Protein content of human HPAF-II pancreatic adenocarcinoma cells [1-450 of 2702]

HPAF-II is a human pancreatic adenocarcinoma cell line with a well-differentiated epithelial phenotype. The cells were grown in RPMI medium with fetal bovine serum, lysed in urea buffer, digested with trypsin and measured by label-free mass spectrometry. The lysate was profiled as part of a panel of pancreatic cancer lines studied for tyrosine kinase signalling.

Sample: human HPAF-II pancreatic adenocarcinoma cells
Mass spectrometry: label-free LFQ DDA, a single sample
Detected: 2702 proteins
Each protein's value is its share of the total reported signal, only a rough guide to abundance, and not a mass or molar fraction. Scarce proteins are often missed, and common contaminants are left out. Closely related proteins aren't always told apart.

Rank	Symbol	Name	Share (ppm)
1	KRT8	Keratin, type II cytoskeletal 8	49000
2	ACTB	Actin, cytoplasmic 1	39000
3	KRT18	Keratin, type I cytoskeletal 18	21000
4	PKM	Pyruvate kinase PKM	20000
5	KRT19	Keratin, type I cytoskeletal 19	19000
6	ANXA2/ANXA2P2	Annexin A2	18000
7	HSP90AA1	Heat shock protein HSP 90-alpha	16000
8	KRT7	Keratin, type II cytoskeletal 7	16000
9	GAPDH	Glyceraldehyde-3-phosphate dehydrogenase	16000
10	ALDOA	Fructose-bisphosphate aldolase A	14000
11	TUBA1B	Tubulin alpha-1B chain	9300
12	PPIA	Peptidyl-prolyl cis-trans isomerase A	8900
13	ENO1	Alpha-enolase	8900
14	MYH9	Myosin-9	8800
15	HSPA8	Heat shock cognate 71 kDa protein	8600
16	EEF1A1/EEF1A1P5	Elongation factor 1-alpha 1	8500
17	TUBB4B	Tubulin beta-4B chain	8200
18	PLEC	Plectin	8000
19	ACTN4	Alpha-actinin-4	7700
20	FLNB	Filamin-B	7500
21	LDHA	L-lactate dehydrogenase A chain	6900
22	LMNA	Prelamin-A/C	6800
23	AHNAK	Neuroblast differentiation-associated protein AHNAK	6300
24	ANXA1	Annexin A1	6200
25	HSPD1	60 kDa heat shock protein, mitochondrial	6000
26	EEF2	Elongation factor 2	5700
27	FLNA	Filamin-A	5500
28	CFL1	Cofilin-1	5500
29	PGK1	Phosphoglycerate kinase 1	5400
30	YWHAZ	14-3-3 protein zeta/delta	5200
31	H2AC14/H2AC12/H2AJ/…	Histone H2A type 1-J	5100
32	TPI1	Triosephosphate isomerase	5100
33	ANXA4	Annexin A4	5000
34	HSP90B1	Endoplasmin	4700
35	H2BC9/H2BC18/H2BC13/…	Histone H2B type 1-H	4700
36	HSPB1	Heat shock protein beta-1	4600
37	PRDX1	Peroxiredoxin-1	4500
38	GSTP1	Glutathione S-transferase P	4300
39	HNRNPA1/HNRNPA1L2	Heterogeneous nuclear ribonucleoprotein A1	4200
40	HSP90AB1	Heat shock protein HSP 90-beta	4100
41	HSPA5	Endoplasmic reticulum chaperone BiP	3900
42	SERPINB5	Serpin B5	3800
43	HNRNPA2B1	Heterogeneous nuclear ribonucleoproteins A2/B1	3700
44	EZR	Ezrin	3700
45	PFN1	Profilin-1	3600
46	PDIA3	Protein disulfide-isomerase A3	3500
47	P4HB	Protein disulfide-isomerase	3500
48	TPM3	Tropomyosin alpha-3 chain	3400
49	TMSB4X	Thymosin beta-4	3300
50	CSE1L	Exportin-2	3200
51	HNRNPK	Heterogeneous nuclear ribonucleoprotein K	3100
52	ERO1A	ERO1-like protein alpha	3100
53	CALM1	Calmodulin	3000
54	S100A6	Protein S100-A6	3000
55	NCL	Nucleolin	3000
56	CLTC	Clathrin heavy chain 1	2900
57	CLIC1	Chloride intracellular channel protein 1	2900
58	TMSB10	Thymosin beta-10	2800
59	HSPA1A	Heat shock 70 kDa protein 1A/1B	2800
60	HSPA9	Stress-70 protein, mitochondrial	2700
61	YWHAE	14-3-3 protein epsilon	2700
62	MVP	Major vault protein	2700
63	NPM1	Nucleophosmin	2600
64	SLC25A5	ADP/ATP translocase 2	2600
65	EIF4A1	Eukaryotic initiation factor 4A-I	2500
66	MDH2	Malate dehydrogenase, mitochondrial	2500
67	HNRNPU	Heterogeneous nuclear ribonucleoprotein U	2500
68	ATP5F1B	ATP synthase F(1) complex subunit beta, mitochondrial	2400
69	NME2	Nucleoside diphosphate kinase B	2400
70	YWHAB	14-3-3 protein beta/alpha	2300
71	TXN	Thioredoxin	2300
72	LDHB	L-lactate dehydrogenase B chain	2200
73	CALR	Calreticulin	2200
74	AGR2	Anterior gradient protein 2 homolog	2200
75	TAGLN2	Transgelin-2	2200
76	CAPG	Macrophage-capping protein	2100
77	VIL1	Villin-1	2100
78	FASN	Fatty acid synthase	2100
79	H4C1	Histone H4	2100
80	RACK1	Small ribosomal subunit protein RACK1	2000
81	LIMA1	LIM domain and actin-binding protein 1	2000
82	EIF5A/EIF5AL1/EIF5A2	Eukaryotic translation initiation factor 5A-1	2000
83	PGAM1	Phosphoglycerate mutase 1	1900
84	TUFM	Elongation factor Tu, mitochondrial	1900
85	DYNC1H1	Cytoplasmic dynein 1 heavy chain 1	1800
86	ATP5F1A	ATP synthase F(1) complex subunit alpha, mitochondrial	1800
87	TKT	Transketolase	1800
88	RAN	GTP-binding nuclear protein Ran	1700
89	UGDH	UDP-glucose 6-dehydrogenase	1700
90	HNRNPC	Heterogeneous nuclear ribonucleoproteins C1/C2	1700
91	ALDH2	Aldehyde dehydrogenase, mitochondrial	1700
92	MYOF	Myoferlin	1700
93	PDIA4	Protein disulfide-isomerase A4	1700
94	S100A10	Protein S100-A10	1700
95	EEF1G	Elongation factor 1-gamma	1700
96	SPTBN1	Spectrin beta chain, non-erythrocytic 1	1700
97	RPLP2	Large ribosomal subunit protein P2	1600
98	HNRNPA3	Heterogeneous nuclear ribonucleoprotein A3	1600
99	RBP1	Retinol-binding protein 1	1600
100	PA2G4	Proliferation-associated protein 2G4	1600
101	STIP1	Stress-induced-phosphoprotein 1	1600
102	RPSA	Small ribosomal subunit protein uS2	1600
103	ANXA3	Annexin A3	1600
104	MSN	Moesin	1600
105	CCT2	T-complex protein 1 subunit beta	1600
106	S100A11	Protein S100-A11	1600
107	LGALS3	Galectin-3	1600
108	HMGB1	High mobility group protein B1	1500
109	SPTAN1	Spectrin alpha chain, non-erythrocytic 1	1500
110	MYL6	Myosin light polypeptide 6	1500
111	CAP1	Adenylyl cyclase-associated protein 1	1500
112	PCBP1	Poly(rC)-binding protein 1	1500
113	PRDX6	Peroxiredoxin-6	1500
114	ATIC	Bifunctional purine biosynthesis protein ATIC	1500
115	GPI	Glucose-6-phosphate isomerase	1400
116	PSME1	Proteasome activator complex subunit 1	1400
117	HSPE1	10 kDa heat shock protein, mitochondrial	1400
118	S100P	Protein S100-P	1400
119	MTHFD1	C-1-tetrahydrofolate synthase, cytoplasmic	1400
120	PABPC1	Polyadenylate-binding protein 1	1400
121	VCP	Transitional endoplasmic reticulum ATPase	1400
122	UBA1	Ubiquitin-like modifier-activating enzyme 1	1400
123	GANAB	Neutral alpha-glucosidase AB	1300
124	RPS3	Small ribosomal subunit protein uS3	1300
125	PPA1	Inorganic pyrophosphatase	1300
126	RPS3A	Small ribosomal subunit protein eS1	1300
127	CD55	Complement decay-accelerating factor	1300
128	SERPINB1	Leukocyte elastase inhibitor	1300
129	RPS12	Small ribosomal subunit protein eS12	1300
130	PPIB	Peptidyl-prolyl cis-trans isomerase B	1200
131	CCT8	T-complex protein 1 subunit theta	1200
132	MYH14	Myosin-14	1200
133	HNRNPM	Heterogeneous nuclear ribonucleoprotein M	1200
134	ACTN1	Alpha-actinin-1	1200
135	CCT5	T-complex protein 1 subunit epsilon	1200
136	YBX1	Y-box-binding protein 1	1200
137	PCNA	Proliferating cell nuclear antigen	1200
138	CCT3	T-complex protein 1 subunit gamma	1200
139	RPL12	Large ribosomal subunit protein uL11	1200
140	EEF1D	Elongation factor 1-delta	1200
141	EPRS1	Bifunctional glutamate/proline--tRNA ligase	1200
142	PARK7	Parkinson disease protein 7	1200
143	PRKDC	DNA-dependent protein kinase catalytic subunit	1200
144	AKR1C3	Aldo-keto reductase family 1 member C3	1100
145	PTGES3	Prostaglandin E synthase 3	1100
146	PTBP1	Polypyrimidine tract-binding protein 1	1100
147	HNRNPL	Heterogeneous nuclear ribonucleoprotein L	1100
148	ATP2A2	Sarcoplasmic/endoplasmic reticulum calcium ATPase 2	1100
149	RPLP0/RPLP0P6	Large ribosomal subunit protein uL10	1100
150	HSPA4	Heat shock 70 kDa protein 4	1100
151	ATP1A1	Sodium/potassium-transporting ATPase subunit alpha-1	1100
152	WDR1	WD repeat-containing protein 1	1100
153	HNRNPD	Heterogeneous nuclear ribonucleoprotein D0	1100
154	VCL	Vinculin	1100
155	SFPQ	Splicing factor, proline- and glutamine-rich	1100
156	TUBB	Tubulin beta chain	1100
157	GDI2	Rab GDP dissociation inhibitor beta	1100
158	MIF	Macrophage migration inhibitory factor	1100
159	IQGAP1	Ras GTPase-activating-like protein IQGAP1	1100
160	TCP1	T-complex protein 1 subunit alpha	1100
161	MTAP	S-methyl-5'-thioadenosine phosphorylase	1100
162	CBR1	Carbonyl reductase [NADPH] 1	1000
163	VDAC1	Non-selective voltage-gated ion channel VDAC1	1000
164	PYGB	Glycogen phosphorylase, brain form	1000
165	RPS4X	Small ribosomal subunit protein eS4, X isoform	1000
166	DHX9	ATP-dependent RNA helicase A	1000
167	CTNNA1	Catenin alpha-1	1000
168	RPS27A/UBA52/UBB/…	Ubiquitin-ribosomal protein eS31 fusion protein	1000
169	ALDH1A3	Retinaldehyde dehydrogenase 3	1000
170	DDX5	Probable ATP-dependent RNA helicase DDX5	1000
171	PFKP	ATP-dependent 6-phosphofructokinase, platelet type	980
172	IDH1	Isocitrate dehydrogenase [NADP] cytoplasmic	980
173	ITGB4	Integrin beta-4	970
174	RRBP1	Ribosome-binding protein 1	970
175	ITGB1	Integrin beta-1	970
176	CTNND1	Catenin delta-1	970
177	PDIA6	Protein disulfide-isomerase A6	960
178	XRCC6	X-ray repair cross-complementing protein 6	960
179	MDH1	Malate dehydrogenase, cytoplasmic	960
180	HADHA	Trifunctional enzyme subunit alpha, mitochondrial	960
181	XRCC5	X-ray repair cross-complementing protein 5	950
182	HNRNPH1	Heterogeneous nuclear ribonucleoprotein H	950
183	DDX39B	Spliceosome RNA helicase DDX39B	940
184	ACTA1/ACTC1/ACTG2/…	Actin, alpha skeletal muscle	940
185	STAT1	Signal transducer and activator of transcription 1-alpha/beta	930
186	SOD1	Superoxide dismutase [Cu-Zn]	930
187	LRPPRC	Leucine-rich PPR motif-containing protein, mitochondrial	920
188	LTA4H	Leukotriene A-4 hydrolase	920
189	CDH17	Cadherin-17	920
190	TUBB3	Tubulin beta-3 chain	920
191	LGALS1	Galectin-1	910
192	CCT6A	T-complex protein 1 subunit zeta	910
193	YWHAQ	14-3-3 protein theta	900
194	HMGA1	High mobility group protein HMG-I/HMG-Y	900
195	SYNCRIP	Heterogeneous nuclear ribonucleoprotein Q	890
196	AHSA1	Activator of 90 kDa heat shock protein ATPase homolog 1	890
197	EIF4G1	Eukaryotic translation initiation factor 4 gamma 1	890
198	PLIN3	Perilipin-3	890
199	SRI	Sorcin	880
200	FSCN1	Fascin	870
201	AHCY	Adenosylhomocysteinase	870
202	PSMD2	26S proteasome non-ATPase regulatory subunit 2	870
203	TUBB8	Tubulin beta-8 chain	870
204	MYL12A/MYL12B	Myosin regulatory light chain 12A	870
205	KLK6	Kallikrein-6	870
206	WARS1	Tryptophan--tRNA ligase, cytoplasmic	860
207	CCT4	T-complex protein 1 subunit delta	860
208	PRDX3	Thioredoxin-dependent peroxide reductase, mitochondrial	850
209	RPL3	Large ribosomal subunit protein uL3	840
210	AKR1C1	Aldo-keto reductase family 1 member C1	840
211	TPM4	Tropomyosin alpha-4 chain	840
212	HNRNPF	Heterogeneous nuclear ribonucleoprotein F	840
213	LMNB1	Lamin-B1	840
214	PTMA	Prothymosin alpha	830
215	VDAC2	Non-selective voltage-gated ion channel VDAC2	830
216	COTL1	Coactosin-like protein	820
217	CTSB	Cathepsin B	820
218	KTN1	Kinectin	810
219	NANS	N-acetylneuraminate-9-phosphate synthase	810
220	RPL10A	Large ribosomal subunit protein uL1	800
221	COMT	Catechol O-methyltransferase	800
222	PSME2	Proteasome activator complex subunit 2	800
223	ACTR3	Actin-related protein 3	800
224	ILF3	Interleukin enhancer-binding factor 3	800
225	CCT7	T-complex protein 1 subunit eta	800
226	PDCD6IP	Programmed cell death 6-interacting protein	800
227	SET	Protein SET	800
228	DSP	Desmoplakin	790
229	FKBP4	Peptidyl-prolyl cis-trans isomerase FKBP4	790
230	AARS1	Alanine--tRNA ligase, cytoplasmic	790
231	CTSD	Cathepsin D	790
232	SERBP1	SERPINE1 mRNA-binding protein 1	780
233	MATR3	Matrin-3	780
234	RPL5	Large ribosomal subunit protein uL18	780
235	CANX	Calnexin	770
236	PSMA1	Proteasome subunit alpha type-1	770
237	RPS8	Small ribosomal subunit protein eS8	760
238	G6PD	Glucose-6-phosphate 1-dehydrogenase	760
239	EIF2S3/EIF2S3B	Eukaryotic translation initiation factor 2 subunit 3	760
240	RPL4	Large ribosomal subunit protein uL4	760
241	ARF1/ARF3	ADP-ribosylation factor 1	710
242	CAPN1	Calpain-1 catalytic subunit	710
243	GART	Trifunctional purine biosynthetic protein adenosine-3	710
244	PCBP2	Poly(rC)-binding protein 2	700
245	ASPH	Aspartyl/asparaginyl beta-hydroxylase	700
246	TALDO1	Transaldolase	700
247	HYOU1	Hypoxia up-regulated protein 1	700
248	GSR	Glutathione reductase, mitochondrial	690
249	KPNB1	Importin subunit beta-1	690
250	LGALS3BP	Galectin-3-binding protein	690
251	CAST	Calpastatin	690
252	PNP	Purine nucleoside phosphorylase	690
253	JUP	Junction plakoglobin	680
254	NONO	Non-POU domain-containing octamer-binding protein	680
255	CTTN	Src substrate cortactin	680
256	CEACAM5	Cell adhesion molecule CEACAM5	680
257	RBMX	RNA-binding motif protein, X chromosome	680
258	TARS1	Threonine--tRNA ligase 1, cytoplasmic	680
259	NAMPT	Nicotinamide phosphoribosyltransferase	670
260	ARHGDIA	Rho GDP-dissociation inhibitor 1	670
261	HNRNPAB	Heterogeneous nuclear ribonucleoprotein A/B	660
262	PLS3	Plastin-3	660
263	RPS18	Small ribosomal subunit protein uS13	660
264	BLVRB	Flavin reductase (NADPH)	660
265	ANXA5	Annexin A5	660
266	PPP2R1A	Serine/threonine-protein phosphatase 2A 65 kDa regulatory subunit A alpha isoform	660
267	IMPDH2	Inosine-5'-monophosphate dehydrogenase 2	650
268	SERPINH1	Serpin H1	650
269	FUBP1	Far upstream element-binding protein 1	650
270	EIF3A	Eukaryotic translation initiation factor 3 subunit A	650
271	DHRS9	Dehydrogenase/reductase SDR family member 9	650
272	RPL15	Large ribosomal subunit protein eL15	650
273	RPN1	Dolichyl-diphosphooligosaccharide--protein glycosyltransferase subunit 1	650
274	EPB41L1	Band 4.1-like protein 1	640
275	HSPH1	Heat shock protein 105 kDa	640
276	RPL7	Large ribosomal subunit protein uL30	640
277	HINT1	Adenosine 5'-monophosphoramidase HINT1	640
278	G3BP1	Ras GTPase-activating protein-binding protein 1	640
279	PRDX5	Peroxiredoxin-5, mitochondrial	640
280	RTN4	Reticulon-4	630
281	ANXA11	Annexin A11	630
282	ACLY	ATP-citrate synthase	620
283	CAPZB	F-actin-capping protein subunit beta	620
284	PSMA5	Proteasome subunit alpha type-5	610
285	ACTR2	Actin-related protein 2	610
286	OLA1	Obg-like ATPase 1	600
287	COPA	Coatomer subunit alpha	600
288	DSTN	Destrin	600
289	GOT2	Aspartate aminotransferase, mitochondrial	600
290	PSMA7	Proteasome subunit alpha type-7	600
291	LGALS4	Galectin-4	600
292	CORO1B	Coronin-1B	590
293	DARS1	Aspartate--tRNA ligase, cytoplasmic	590
294	RPS20	Small ribosomal subunit protein uS10	590
295	RPL10	Large ribosomal subunit protein uL16	590
296	RPS14	Small ribosomal subunit protein uS11	580
297	RARS1	Arginine--tRNA ligase, cytoplasmic	580
298	CAPNS1	Calpain small subunit 1	580
299	PPL	Periplakin	580
300	PDLIM1	PDZ and LIM domain protein 1	580
301	PRKCSH	Glucosidase 2 subunit beta	580
302	NQO1	NAD(P)H dehydrogenase [quinone] 1	580
303	EEF1B2	Elongation factor 1-beta	570
304	SHMT2	Serine hydroxymethyltransferase, mitochondrial	570
305	LAD1	Ladinin-1	570
306	RPL18	Large ribosomal subunit protein eL18	570
307	EIF2S1	Eukaryotic translation initiation factor 2 subunit 1	570
308	NUMA1	Nuclear mitotic apparatus protein 1	570
309	FKBP1A	Peptidyl-prolyl cis-trans isomerase FKBP1A	560
310	PPP1CA	Serine/threonine-protein phosphatase PP1-alpha catalytic subunit	560
311	CAPZA1	F-actin-capping protein subunit alpha-1	560
312	NPEPPS	Puromycin-sensitive aminopeptidase	550
313	H2BC17/H2BC26/H2BC21/…	Histone H2B type 1-O	550
314	DPYSL2	Dihydropyrimidinase-related protein 2	550
315	APEX1	DNA repair nuclease/redox regulator APEX1	550
316	CNDP2	Cytosolic non-specific dipeptidase	550
317	TLN1	Talin-1	540
318	TRIM28	Transcription intermediary factor 1-beta	540
319	KARS1	Lysine--tRNA ligase	540
320	RPS15A	Small ribosomal subunit protein uS8	540
321	CRIP1	Cysteine-rich protein 1	540
322	RPS2	Small ribosomal subunit protein uS5	540
323	RPS16	Small ribosomal subunit protein uS9	540
324	TXNRD1	Thioredoxin reductase 1, cytoplasmic	540
325	SSB	Lupus La protein	530
326	FKBP3	Peptidyl-prolyl cis-trans isomerase FKBP3	530
327	EPCAM	Epithelial cell adhesion molecule	530
328	ITGA2	Integrin alpha-2	530
329	EIF3B	Eukaryotic translation initiation factor 3 subunit B	530
330	CTNNB1	Catenin beta-1	530
331	DSG2	Desmoglein-2	530
332	ACSL5	Long-chain-fatty-acid--CoA ligase 5	530
333	LGMN	Legumain	530
334	HDGF	Hepatoma-derived growth factor	530
335	PSMA6	Proteasome subunit alpha type-6	520
336	RPS19	Small ribosomal subunit protein eS19	520
337	SERPINB6	Serpin B6	520
338	GLUD1/GLUD2	Glutamate dehydrogenase 1, mitochondrial	520
339	UBE2N	Ubiquitin-conjugating enzyme E2 N	520
340	EIF6	Eukaryotic translation initiation factor 6	520
341	RPL9	Large ribosomal subunit protein uL6	520
342	PHB1	Prohibitin 1	520
343	HADHB	Trifunctional enzyme subunit beta, mitochondrial	510
344	RPS27	Small ribosomal subunit protein eS27	510
345	CACYBP	Calcyclin-binding protein	510
346	SEPTIN2	Septin-2	510
347	PAK2	Serine/threonine-protein kinase PAK 2	510
348	HNRNPA0	Heterogeneous nuclear ribonucleoprotein A0	510
349	RPS13	Small ribosomal subunit protein uS15	510
350	FUS	RNA-binding protein FUS	500
351	RPS7	Small ribosomal subunit protein eS7	490
352	RPS9	Small ribosomal subunit protein uS4	490
353	ANP32A	Acidic leucine-rich nuclear phosphoprotein 32 family member A	490
354	RPS21	Small ribosomal subunit protein eS21	490
355	TFRC	Transferrin receptor protein 1	490
356	ARPC1B	Actin-related protein 2/3 complex subunit 1B	490
357	EIF3C/EIF3CL	Eukaryotic translation initiation factor 3 subunit C	490
358	PSAP	Prosaposin	490
359	MARCKS	Myristoylated alanine-rich C-kinase substrate	480
360	PAICS	Bifunctional phosphoribosylaminoimidazole carboxylase/phosphoribosylaminoimidazole succinocarboxamide synthetase	480
361	AK2	Adenylate kinase 2, mitochondrial	480
362	PSMC2	26S proteasome regulatory subunit 7	470
363	PSMC6	26S proteasome regulatory subunit 10B	470
364	RHOA	Transforming protein RhoA	470
365	RUVBL1	RuvB-like 1	470
366	KRT20	Keratin, type I cytoskeletal 20	470
367	SEPTIN9	Septin-9	460
368	RANBP1	Ran-specific GTPase-activating protein	460
369	CKAP4	Cytoskeleton-associated protein 4	460
370	GMPS	GMP synthase [glutamine-hydrolyzing]	460
371	RPL6	Large ribosomal subunit protein eL6	460
372	ASS1	Argininosuccinate synthase	460
373	RPS11	Small ribosomal subunit protein uS17	450
374	CSTB	Cystatin-B	450
375	SLC25A3	Solute carrier family 25 member 3	450
376	ARPC2	Actin-related protein 2/3 complex subunit 2	450
377	UQCRC1	Cytochrome b-c1 complex subunit 1, mitochondrial	450
378	SND1	Staphylococcal nuclease domain-containing protein 1	450
379	CAND1	Cullin-associated NEDD8-dissociated protein 1	450
380	TUBB2B	Tubulin beta-2B chain	450
381	EPHX1	Epoxide hydrolase 1	440
382	PLS1	Plastin-1	440
383	RNPEP	Aminopeptidase B	440
384	CRABP2	Cellular retinoic acid-binding protein 2	440
385	CAPN2	Calpain-2 catalytic subunit	440
386	ARCN1	Coatomer subunit delta	440
387	RPL11	Large ribosomal subunit protein uL5	440
388	GCN1	Stalled ribosome sensor GCN1	440
389	HMGB2	High mobility group protein B2	440
390	RPL30	Large ribosomal subunit protein eL30	440
391	PRDX2	Peroxiredoxin-2	430
392	HNRNPUL2	Heterogeneous nuclear ribonucleoprotein U-like protein 2	430
393	ASL	Argininosuccinate lyase	430
394	COPB1	Coatomer subunit beta	430
395	TOP1	DNA topoisomerase 1	430
396	CS	Citrate synthase, mitochondrial	430
397	COPB2	Coatomer subunit beta'	430
398	TRAP1	Heat shock protein 75 kDa, mitochondrial	430
399	PSMB1	Proteasome subunit beta type-1	430
400	CMPK1	UMP-CMP kinase	420
401	GLG1	Golgi apparatus protein 1	420
402	ETFB	Electron transfer flavoprotein subunit beta	420
403	YWHAG	14-3-3 protein gamma	420
404	GFPT1	Glutamine--fructose-6-phosphate aminotransferase [isomerizing] 1	420
405	RUVBL2	RuvB-like 2	420
406	ETFA	Electron transfer flavoprotein subunit alpha, mitochondrial	420
407	RPL32	Large ribosomal subunit protein eL32	420
408	SQOR	Sulfide:quinone oxidoreductase, mitochondrial	410
409	IDH2	Isocitrate dehydrogenase [NADP], mitochondrial	410
410	EIF3I	Eukaryotic translation initiation factor 3 subunit I	410
411	FAM3C	Protein FAM3C	410
412	LAP3	Cytosol aminopeptidase	410
413	QARS1	Glutamine--tRNA ligase	410
414	PSMC1	26S proteasome regulatory subunit 4	410
415	TMPO	Lamina-associated polypeptide 2, isoform alpha	410
416	RPN2	Dolichyl-diphosphooligosaccharide--protein glycosyltransferase subunit 2	410
417	OTUB1	Ubiquitin thioesterase OTUB1	410
418	PGD	6-phosphogluconate dehydrogenase, decarboxylating	410
419	SLC3A2	Amino acid transporter heavy chain SLC3A2	400
420	RPL23A	Large ribosomal subunit protein uL23	400
421	RPL22	Large ribosomal subunit protein eL22	400
422	KHSRP	Far upstream element-binding protein 2	400
423	PSMA4	Proteasome subunit alpha type-4	400
424	PHB2	Prohibitin-2	400
425	POR	NADPH--cytochrome P450 reductase	400
426	LRRFIP1	Leucine-rich repeat flightless-interacting protein 1	400
427	BCAP31	B-cell receptor-associated protein 31	400
428	COPG1	Coatomer subunit gamma-1	390
429	VARS1	Valine--tRNA ligase	390
430	AIMP1	Aminoacyl tRNA synthase complex-interacting multifunctional protein 1	390
431	PSMC3	26S proteasome regulatory subunit 6A	390
432	DDX17	Probable ATP-dependent RNA helicase DDX17	390
433	EIF4H	Eukaryotic translation initiation factor 4H	390
434	HDLBP	Vigilin	390
435	DDX3X/DDX3Y	ATP-dependent RNA helicase DDX3X	390
436	MX1	Interferon-induced GTP-binding protein Mx1	390
437	DLD	Dihydrolipoyl dehydrogenase, mitochondrial	390
438	CAD	Multifunctional protein CAD	380
439	TES	Testin	380
440	ARPC3	Actin-related protein 2/3 complex subunit 3	380
441	ILF2	Interleukin enhancer-binding factor 2	380
442	KIF5B	Kinesin-1 heavy chain	380
443	SNRPD2	Small nuclear ribonucleoprotein Sm D2	380
444	RPL27	Large ribosomal subunit protein eL27	380
445	TXNDC5	Thioredoxin domain-containing protein 5	380
446	PDLIM5	PDZ and LIM domain protein 5	380
447	IMMT	MICOS complex subunit MIC60	380
448	GSTO1	Glutathione S-transferase omega-1	380
449	SF3B1	Splicing factor 3B subunit 1	370
450	GARS1	Glycine--tRNA ligase	370

Keratin 8 is the most abundant protein, and keratins 18, 19 and 7 also sit near the top, marking a strongly epithelial line. Maspin (SERPINB5), annexin A4 and glutathione S-transferase P are also among the abundant proteins.